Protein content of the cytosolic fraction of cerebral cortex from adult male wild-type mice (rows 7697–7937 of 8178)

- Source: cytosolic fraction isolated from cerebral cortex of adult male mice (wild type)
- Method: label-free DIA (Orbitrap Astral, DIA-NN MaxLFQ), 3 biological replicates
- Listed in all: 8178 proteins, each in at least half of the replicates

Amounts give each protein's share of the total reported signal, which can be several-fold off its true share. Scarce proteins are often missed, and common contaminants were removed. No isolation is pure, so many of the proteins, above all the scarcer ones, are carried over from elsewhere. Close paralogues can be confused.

Period circadian protein homolog 1 (Per1) [O35973]: 0.21 ppm; Aprataxin and PNK-like factor (Aplf) [Q9D842]: 0.21 ppm; Splicing regulator SDE2 (Sde2) [Q8K1J5]: 0.21 ppm; Netrin receptor UNC5B (Unc5b) [Q8K1S3]: 0.21 ppm, found in 2 of 3; UAP56-interacting factor (Fyttd1) [Q91Z49]: 0.21 ppm; Thyroid receptor-interacting protein 6 (Trip6) [Q9Z1Y4]: 0.21 ppm, found in 2 of 3; THO complex subunit 2 (Thoc2) [B1AZI6]: 0.21 ppm; Plekhg1: 0.21 ppm; Gamma-parvin (Parvg) [Q9ERD8]: 0.21 ppm; Sodium/iodide cotransporter (Slc5a5) [Q99PN0]: 0.21 ppm, found in 2 of 3; Biogenesis of lysosome-related organelles complex 1 subunit 4 (Bloc1s4) [Q8VED2]: 0.21 ppm; Induced myeloid leukemia cell differentiation protein Mcl-1 homolog (Mcl1) [P97287]: 0.21 ppm; Mediator of RNA polymerase II transcription subunit 30 (Med30) [Q9CQI9]: 0.21 ppm; E3 ubiquitin-protein ligase NHLRC1 (Nhlrc1) [Q8BR37]: 0.21 ppm; DNA-directed RNA polymerase III subunit RPC9 (Crcp) [O35427]: 0.21 ppm; Transcription factor ETV6 (Etv6) [P97360]: 0.21 ppm; Integrator complex subunit 5 (Ints5) [Q8CHT3]: 0.21 ppm; Probable ATP-dependent RNA helicase DDX47 (Ddx47) [Q9CWX9]: 0.2 ppm; Lrg1: 0.2 ppm; Biotinidase (Btd) [Q8CIF4]: 0.2 ppm, found in 2 of 3; Pleckstrin homology domain-containing family M member 1 (Plekhm1) [Q7TSI1]: 0.2 ppm; Epidermal growth factor receptor kinase substrate 8-like protein 1 (Eps8l1) [Q8R5F8]: 0.2 ppm, found in 2 of 3; Tyrosine-protein kinase ABL1 (Abl1) [P00520]: 0.2 ppm; Arginine/serine-rich protein 1 (Rsrp1) [Q3UC65]: 0.2 ppm; Serine/threonine-protein kinase Sgk3 (Sgk3) [Q9ERE3]: 0.2 ppm; Matrix-remodeling-associated protein 7 (Mxra7) [Q9CZH7]: 0.2 ppm; Yae1d1: 0.2 ppm; Threonylcarbamoyladenosine tRNA methylthiotransferase (Cdkal1) [Q91WE6]: 0.2 ppm; Ras association domain-containing protein 5 (Rassf5) [Q5EBH1]: 0.2 ppm.
Pcdhga6: 0.2 ppm, found in 2 of 3; Zfp869: 0.19 ppm; RAB6A-GEF complex partner protein 2 (Rgp1) [Q8BHT7]: 0.19 ppm; Arylsulfatase G (Arsg) [Q3TYD4]: 0.19 ppm; ATP-dependent translocase ABCB1 (Abcb1a) [P21447]: 0.19 ppm; Multivesicular body subunit 12A (Mvb12a) [Q78HU3]: 0.19 ppm; Myoglobin (Mb) [P04247]: 0.19 ppm; T-cell-specific guanine nucleotide triphosphate-binding protein 1 (Tgtp1/Tgtp2) [Q62293]: 0.19 ppm; Integrator complex subunit 10 (Ints10) [Q8K2A7]: 0.19 ppm; Mitogen-activated protein kinase 12 (Mapk12) [O08911]: 0.19 ppm, found in 2 of 3; Delta-sarcoglycan (Sgcd) [P82347]: 0.19 ppm, found in 2 of 3; TAF5-like RNA polymerase II p300/CBP-associated factor-associated factor 65 kDa subunit 5L (Taf5l) [Q91WQ5]: 0.19 ppm; Ubiquitin carboxyl-terminal hydrolase 43 (Usp43) [Q8BUM9]: 0.19 ppm; Origin recognition complex subunit 4 (Orc4) [O88708]: 0.19 ppm; Mediator of RNA polymerase II transcription subunit 24 (Med24) [Q99K74]: 0.19 ppm; C-type mannose receptor 2 (Mrc2) [Q64449]: 0.18 ppm; DNA replication licensing factor MCM6 (Mcm6) [P97311]: 0.18 ppm, found in 2 of 3; Lrrn2: 0.18 ppm; DNA polymerase lambda (Poll) [Q9QXE2]: 0.18 ppm; Limb region 1 protein (Lmbr1) [Q9JIT0]: 0.18 ppm, found in 2 of 3; Transmembrane and coiled-coil domain-containing protein 6 (Tmco6) [Q8BQX5]: 0.18 ppm; E3 ubiquitin-protein ligase TRIM56 (Trim56) [Q80VI1]: 0.18 ppm; Nuclear prelamin A recognition factor (Narf) [Q9CYQ7]: 0.18 ppm, found in 2 of 3; Contactin-5 (Cntn5) [P68500]: 0.18 ppm; Leucine-rich repeats and immunoglobulin-like domains protein 1 (Lrig1) [P70193]: 0.18 ppm, found in 2 of 3; E3 ubiquitin-protein ligase TRIM47 (Trim47) [Q8C0E3]: 0.18 ppm; RNA-binding E3 ubiquitin-protein ligase MEX3C (Mex3c) [Q05A36]: 0.18 ppm; Inhibitory synaptic factor 2A (Insyn2a) [Q3USH1]: 0.18 ppm; FAD-dependent oxidoreductase domain-containing protein 2 (Foxred2) [Q3USW5]: 0.18 ppm.
Transcobalamin-2 (Tcn2) [O88968]: 0.18 ppm; KH homology domain-containing protein 4 (Khdc4) [Q3TCX3]: 0.18 ppm; ATP-dependent RNA helicase DHX33 (Dhx33) [Q80VY9]: 0.18 ppm, found in 2 of 3; Phosphatidylinositol 3,4,5-trisphosphate 5-phosphatase 1 (Inpp5d) [Q9ES52]: 0.18 ppm; Molybdenum cofactor biosynthesis protein 1 (Mocs1) [Q5RKZ7]: 0.18 ppm, found in 2 of 3; Neurotrophic factor BDNF precursor form (Bdnf) [P21237]: 0.17 ppm, found in 2 of 3; Stimulator of interferon genes protein (Sting1) [Q3TBT3]: 0.17 ppm, found in 2 of 3; Leucine-rich repeat-containing protein 1 (Lrrc1) [Q80VQ1]: 0.17 ppm; Nucleolar protein 11 (Nol11) [Q8BJW5]: 0.17 ppm; Eukaryotic translation initiation factor 4E type 3 (Eif4e3) [Q9DBB5]: 0.17 ppm; Proteasome maturation protein (Pomp) [Q9CQT5]: 0.17 ppm; Cell adhesion molecule DSCAM (Dscam) [Q9ERC8]: 0.17 ppm, found in 2 of 3; Pcdhga10: 0.17 ppm, found in 2 of 3; V-set and transmembrane domain-containing protein 2-like protein (Vstm2l) [Q6PDS0]: 0.17 ppm; ATP-dependent RNA helicase DDX18 (Ddx18) [Q8K363]: 0.17 ppm; N-alpha-acetyltransferase 80 (Naa80) [Q9R123]: 0.17 ppm; G-protein coupled receptor 22 (Gpr22) [Q8BZL4]: 0.17 ppm, found in 2 of 3; Protein-tyrosine sulfotransferase 1 (Tpst1) [O70281]: 0.17 ppm; AF4/FMR2 family member 4 (Aff4) [Q9ESC8]: 0.17 ppm; Ras-related protein Rab-13 (Rab13) [Q9DD03]: 0.17 ppm, found in 2 of 3; Kelch-like protein 23 (Klhl23) [Q6GQU2]: 0.17 ppm; Supt3: 0.17 ppm; MAU2 chromatid cohesion factor homolog (Mau2) [Q9D2X5]: 0.17 ppm, found in 2 of 3; Retinoic acid-induced protein 1 (Rai1) [Q61818]: 0.17 ppm; Platelet-derived growth factor receptor alpha (Pdgfra) [P26618]: 0.17 ppm; Pre-mRNA-splicing regulator WTAP (Wtap) [Q9ER69]: 0.17 ppm; U3 small nucleolar RNA-associated protein 25 homolog (Utp25) [Q8BTT6]: 0.16 ppm; Galectin-9 (Lgals9) [O08573]: 0.16 ppm, found in 2 of 3; Follistatin-related protein 4 (Fstl4) [Q5STE3]: 0.16 ppm.
Caspase-7 (Casp7) [P97864]: 0.16 ppm; Potassium voltage-gated channel subfamily V member 1 (Kcnv1) [Q8BZN2]: 0.16 ppm; Pleckstrin homology domain-containing family H member 3 (Plekhh3) [Q8VCE9]: 0.16 ppm; E3 ubiquitin-protein ligase pellino homolog 2 (Peli2) [Q8BST6]: 0.16 ppm; Ribosomal protein S6 kinase beta-2 (Rps6kb2) [Q9Z1M4]: 0.16 ppm; Intraflagellar transport protein 20 homolog (Ift20) [Q61025]: 0.16 ppm; Ran guanine nucleotide release factor (Rangrf) [Q9JIB0]: 0.16 ppm; Oxysterol-binding protein-related protein 5 (Osbpl5) [Q9ER64]: 0.16 ppm; Zinc finger protein 511 (Znf511) [Q6P0X2]: 0.16 ppm; Pseudouridylate synthase PUS7L (Pus7l) [Q8CE46]: 0.16 ppm; RNA-binding protein 24 (Rbm24) [D3Z4I3]: 0.16 ppm; BOS complex subunit TMEM147 (Tmem147) [Q9CQG6]: 0.16 ppm; Synaptotagmin-16 (Syt16) [Q7TN83]: 0.16 ppm; Rsf1: 0.16 ppm; Neuromedin-B receptor (Nmbr) [O54799]: 0.16 ppm, found in 2 of 3; von Willebrand factor A domain-containing protein 5B1 (Vwa5b1) [A9Z1V5]: 0.15 ppm, found in 2 of 3; 1-aminocyclopropane-1-carboxylate synthase-like protein 1 (Accs) [A2AIG8]: 0.15 ppm; Kelch domain-containing protein 10 (Klhdc10) [Q6PAR0]: 0.15 ppm; Sentrin-specific protease 2 (Senp2) [Q91ZX6]: 0.15 ppm; Probable inactive tRNA-specific adenosine deaminase-like protein 3 (Adat3) [Q6PAT0]: 0.15 ppm; YEATS domain-containing protein 4 (Yeats4) [Q9CR11]: 0.15 ppm; Matrilin-2 (Matn2) [O08746]: 0.15 ppm; Guanylate-binding protein 5 (Gbp5) [Q8CFB4]: 0.15 ppm; Inactive serine protease PAMR1 (Pamr1) [Q8BU25]: 0.15 ppm; Palmitoyltransferase ZDHHC18 (Zdhhc18) [Q5Y5T2]: 0.15 ppm; Gasdermin-D (Gsdmd) [Q9D8T2]: 0.15 ppm; Cyclic AMP-responsive element-binding protein 1 (Creb1) [Q01147]: 0.15 ppm; Death domain-associated protein 6 (Daxx) [O35613]: 0.15 ppm; Protein mono-ADP-ribosyltransferase PARP12 (Parp12) [Q8BZ20]: 0.15 ppm.
E3 ubiquitin-protein ligase ZNRF2 (Znrf2) [Q71FD5]: 0.15 ppm; Peptidyl-prolyl cis-trans isomerase FKBP10 (Fkbp10) [Q61576]: 0.15 ppm, found in 2 of 3; Sodium/bile acid cotransporter 4 (Slc10a4) [Q3UEZ8]: 0.14 ppm, found in 2 of 3; [F-actin]-monooxygenase MICAL2 (Mical2) [Q8BML1]: 0.14 ppm; Exostosin-2 (Ext2) [P70428]: 0.14 ppm, found in 2 of 3; Pituitary tumor-transforming gene 1 protein-interacting protein (Pttg1ip) [Q8R143]: 0.14 ppm, found in 2 of 3; T-complex protein 11-like protein 2 (Tcp11l2) [Q8K1H7]: 0.14 ppm; Spatacsin (Spg11) [Q3UHA3]: 0.14 ppm; Complement component C6 (C6) [E9Q6D8]: 0.14 ppm; B9 domain-containing protein 1 (B9d1) [Q9R1S0]: 0.14 ppm; Nucleolar complex protein 4 homolog (Noc4l) [Q8BHY2]: 0.14 ppm, found in 2 of 3; Complement C1q tumor necrosis factor-related protein 5 (C1qtnf5) [Q8K479]: 0.14 ppm, found in 2 of 3; Polyhomeotic-like protein 3 (Phc3) [Q8CHP6]: 0.14 ppm; Potassium/sodium hyperpolarization-activated cyclic nucleotide-gated channel 4 (Hcn4) [O70507]: 0.14 ppm; APC membrane recruitment protein 3 (Amer3) [Q6NS69]: 0.14 ppm, found in 2 of 3; Dual specificity protein kinase CLK2 (Clk2) [O35491]: 0.14 ppm; Coagulation factor XII (F12) [Q80YC5]: 0.14 ppm, found in 2 of 3; Kelch domain-containing protein 8A (Klhdc8a) [Q91XA8]: 0.14 ppm, found in 2 of 3; S-adenosylmethionine decarboxylase proenzyme 1 (Amd1/Amd2) [P0DMN7]: 0.14 ppm; Sickle tail protein (Skt) [A2AQ25]: 0.13 ppm; Serine/threonine-protein kinase VRK1 (Vrk1) [Q80X41]: 0.13 ppm; Carbohydrate sulfotransferase 10 (Chst10) [Q6PGK7]: 0.13 ppm; N-alpha-acetyltransferase 16, NatA auxiliary subunit (Naa16) [Q9DBB4]: 0.13 ppm; GA-binding protein subunit beta-1 (Gabpb1) [Q00420]: 0.13 ppm; Villin-like protein (Vill) [Q91YD6]: 0.13 ppm; Protein FAM221A (Fam221a) [Q8C790]: 0.13 ppm, found in 2 of 3; Transmembrane protein 53 (Tmem53) [Q9D0Z3]: 0.13 ppm; Zinc finger and BTB domain-containing protein 20 (Zbtb20) [Q8K0L9]: 0.13 ppm, found in 2 of 3; Ephrin-A5 (Efna5) [O08543]: 0.13 ppm, found in 2 of 3.
Integrator complex subunit 2 (Ints2) [Q80UK8]: 0.13 ppm; E3 ubiquitin-protein ligase RNF146 (Rnf146) [Q9CZW6]: 0.13 ppm; U2 small nuclear ribonucleoprotein auxiliary factor 35 kDa subunit-related protein 2-like (Zrsr2-ps1) [Q64707]: 0.13 ppm, found in 2 of 3; DIS3-like exonuclease 1 (Dis3l) [Q8C0S1]: 0.13 ppm, found in 2 of 3; Meckelin (Tmem67) [Q8BR76]: 0.13 ppm, found in 2 of 3; Semaphorin-3E (Sema3e) [P70275]: 0.13 ppm; Zc3h7a: 0.13 ppm; Xaa-Arg dipeptidase (Pm20d2) [A3KG59]: 0.13 ppm; Probable ATP-dependent RNA helicase DDX28 (Ddx28) [Q9CWT6]: 0.13 ppm, found in 2 of 3; Telomeric repeat-binding factor 2-interacting protein 1 (Terf2ip) [Q91VL8]: 0.13 ppm; E3 ubiquitin-protein ligase TM129 (Tmem129) [Q8K304]: 0.13 ppm; Solute carrier family 38 member 10 (Slc38a10) [Q5I012]: 0.13 ppm, found in 2 of 3; Galactosylgalactosylxylosylprotein 3-beta-glucuronosyltransferase 1 (B3gat1) [Q9CW73]: 0.13 ppm; Sialin (Slc17a5) [Q8BN82]: 0.13 ppm, found in 2 of 3; Serine/threonine-protein kinase 10 (Stk10) [O55098]: 0.12 ppm; Pnma8c: 0.12 ppm; MPN domain-containing protein (Mpnd) [Q3TV65]: 0.12 ppm; Solute carrier family 35 member F3 (Slc35f3) [Q1LZI2]: 0.12 ppm; Histone-arginine methyltransferase METTL23 (Mettl23) [A2AA28]: 0.12 ppm; Transforming growth factor-beta-induced protein ig-h3 (Tgfbi) [P82198]: 0.12 ppm; Phosphoinositide-3-kinase-interacting protein 1 (Pik3ip1) [Q7TMJ8]: 0.12 ppm; Sialidase-2 (Neu2) [Q9JMH3]: 0.12 ppm; Semaphorin-6A (Sema6a) [O35464]: 0.12 ppm; Probable gluconokinase (Idnk) [Q8R0J8]: 0.12 ppm, found in 2 of 3; Alpha-ketoglutarate-dependent dioxygenase alkB homolog 7, mitochondrial (Alkbh7) [Q9D6Z0]: 0.12 ppm, found in 2 of 3; FYVE and coiled-coil domain-containing protein 1 (Fyco1) [Q8VDC1]: 0.12 ppm; Kelch-like protein 14 (Klhl14) [Q69ZK5]: 0.12 ppm; Heparan-sulfate 6-O-sulfotransferase 1 (Hs6st1) [Q9QYK5]: 0.12 ppm; Uggt2: 0.12 ppm, found in 2 of 3.
CSN1S2: 0.12 ppm, found in 2 of 3; Lymphocyte-specific protein 1 (Lsp1) [P19973]: 0.12 ppm; Protein JTB (Jtb) [O88824]: 0.12 ppm; Ras-related C3 botulinum toxin substrate 2 (Rac2) [Q05144]: 0.12 ppm; Intercellular adhesion molecule 1 (Icam1) [P13597]: 0.12 ppm; Galectin-3-binding protein (Lgals3bp) [Q07797]: 0.12 ppm, found in 2 of 3; Selenocysteine insertion sequence-binding protein 2 (Secisbp2) [Q3U1C4]: 0.12 ppm; Tumor necrosis factor receptor type 1-associated DEATH domain protein (Tradd) [Q3U0V2]: 0.12 ppm, found in 2 of 3; tRNA N(3)-cytidine methyltransferase METTL6 (Mettl6) [Q8BVH9]: 0.12 ppm; Protein PAXX (Paxx) [Q8K0Y7]: 0.11 ppm; Ligand of Numb protein X 2 (Lnx2) [Q91XL2]: 0.11 ppm; Chromodomain-helicase-DNA-binding protein 8 (Chd8) [Q09XV5]: 0.11 ppm; cAMP-dependent protein kinase inhibitor alpha (Pkia) [P63248]: 0.11 ppm; Early growth response protein 3 (Egr3) [P43300]: 0.11 ppm; Peroxidasin homolog (Pxdn) [Q3UQ28]: 0.11 ppm; EF-hand calcium-binding domain-containing protein 14 (Efcab14) [Q8BGQ6]: 0.11 ppm; Whirlin (Whrn) [Q80VW5]: 0.11 ppm; Protein disulfide-isomerase A5 (Pdia5) [Q921X9]: 0.11 ppm, found in 2 of 3; Caspase-8 (Casp8) [O89110]: 0.11 ppm; Rho-related GTP-binding protein RhoN (Rnd2) [Q9QYM5]: 0.11 ppm; TBC1 domain family member 2B (Tbc1d2b) [Q3U0J8]: 0.11 ppm; DNA polymerase beta (Polb) [Q8K409]: 0.11 ppm; Cytoplasmic dynein 2 intermediate chain 1 (Dync2i1) [Q8C761]: 0.11 ppm; Complement factor I (Cfi) [Q61129]: 0.11 ppm; DNA-dependent protein kinase catalytic subunit (Prkdc) [P97313]: 0.11 ppm; CCN family member 2 (Ccn2) [P29268]: 0.11 ppm, found in 2 of 3; cDNA sequence BC004004 (BC004004): 0.11 ppm; Potassium-transporting ATPase alpha chain 2 (Atp12a) [Q9Z1W8]: 0.1 ppm; Ras-related protein Rab-40B (Rab40b) [Q8VHP8]: 0.1 ppm.
Zbtb47: 0.1 ppm; COUP transcription factor 1 (Nr2f1) [Q60632]: 0.1 ppm; Non-structural maintenance of chromosomes element 3 homolog (Nsmce3) [Q9CPR8]: 0.1 ppm; OTU domain-containing protein 5 (Otud5) [Q3U2S4]: 0.1 ppm; 18S rRNA (guanine-N(7))-methyltransferase (Bud23) [Q9CY21]: 0.1 ppm; Trophoblast glycoprotein-like (Tpbgl) [Q8C013]: 0.1 ppm; E3 ubiquitin-protein ligase SHPRH (Shprh) [Q7TPQ3]: 0.1 ppm; Cyclin-D1-binding protein 1 (Ccndbp1) [Q3TVC7]: 0.1 ppm; PDZ and LIM domain protein 3 (Pdlim3) [O70209]: 0.099 ppm; Thyroid transcription factor 1-associated protein 26 (Ccdc59) [Q8R2N0]: 0.099 ppm; Insulin-like growth factor-binding protein complex acid labile subunit (Igfals) [P70389]: 0.098 ppm; Voltage-dependent L-type calcium channel subunit alpha-1D (Cacna1d) [Q99246]: 0.098 ppm, found in 2 of 3; DNA-binding protein SATB1 (Satb1) [Q60611]: 0.098 ppm, found in 2 of 3; CDAN1-interacting nuclease 1 (Cdin1) [Q3U4G0]: 0.098 ppm; Leucine repeat adapter protein 25 (Fam89b) [Q9QUI1]: 0.098 ppm; DNA excision repair protein ERCC-5 (Ercc5) [P35689]: 0.098 ppm; Abi3bp: 0.097 ppm; Lysine-specific demethylase 9 (Rsbn1) [Q80T69]: 0.096 ppm, found in 2 of 3; FLYWCH-type zinc finger-containing protein 1 (Flywch1) [Q8CI03]: 0.096 ppm; Cysteine-rich hydrophobic domain-containing protein 1 (Chic1) [Q8CBW7]: 0.095 ppm, found in 2 of 3; GEM-interacting protein (Gmip) [Q6PGG2]: 0.094 ppm, found in 2 of 3; Ufm1-specific protease 1 (Ufsp1) [Q9CZP0]: 0.093 ppm; Integrin beta-3 (Itgb3) [O54890]: 0.093 ppm; Ras-related protein Rab-43 (Rab43) [Q8CG50]: 0.093 ppm; HBA1: 0.092 ppm; Radial spoke head protein 9 homolog (Rsph9) [Q9D9V4]: 0.092 ppm, found in 2 of 3; Transcription factor Dp-1 (Tfdp1) [Q08639]: 0.091 ppm; Retinol dehydrogenase 10 (Rdh10) [Q8VCH7]: 0.09 ppm, found in 2 of 3; Probable ATP-dependent RNA helicase DDX49 (Ddx49) [Q4FZF3]: 0.09 ppm.
Beta-1,4-galactosyltransferase 6 (B4galt6) [Q9WVK5]: 0.09 ppm, found in 2 of 3; Replication factor C subunit 4 (Rfc4) [Q99J62]: 0.089 ppm; NF-kappa-B inhibitor alpha (Nfkbia) [Q9Z1E3]: 0.089 ppm; Intermembrane lipid transfer protein VPS13B (Vps13b) [Q80TY5]: 0.089 ppm; Nuclear transcription factor Y subunit alpha (Nfya) [P23708]: 0.089 ppm; Armadillo repeat-containing X-linked protein 5 (Armcx5) [Q3UZB0]: 0.089 ppm; Methylenetetrahydrofolate reductase (NADPH) (Mthfr) [Q9WU20]: 0.089 ppm; Kinesin light chain 3 (Klc3) [Q91W40]: 0.088 ppm; Jupiter microtubule associated homolog 1 (Jpt1) [P97825]: 0.088 ppm.